**Gallus gallus SSU72 (RNA polymerase II subunit A C-terminal domain phosphatase SSU72) [Q5ZJQ7]**

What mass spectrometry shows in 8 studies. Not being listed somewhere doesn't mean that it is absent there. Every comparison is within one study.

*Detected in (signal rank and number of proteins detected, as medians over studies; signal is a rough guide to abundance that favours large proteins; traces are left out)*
embryonic fibroblasts; rank 960 of 2300 (1 study)
DT40 cells; rank 1900 of 5100 (2 studies, 1800 to 2000)
bursa of Fabricius (Gallus gallus with Reticuloendotheliosis virus); rank 2100 of 5600 (1 study)
DF-1 cells (Gallus gallus with Infectious bursal disease virus); rank 1600 of 2900 (1 study)
DF-1 cells; rank 1600 of 2800 (1 study)
midbrain; rank 2500 of 5800 (1 study)
brain; rank 3400 of 6300 (1 study)
liver; rank 3400 of 5300 (1 study)

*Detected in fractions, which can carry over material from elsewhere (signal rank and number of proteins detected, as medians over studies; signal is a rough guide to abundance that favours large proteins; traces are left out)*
DT40 cells, chromatin; rank 1100 of 4200 (1 study)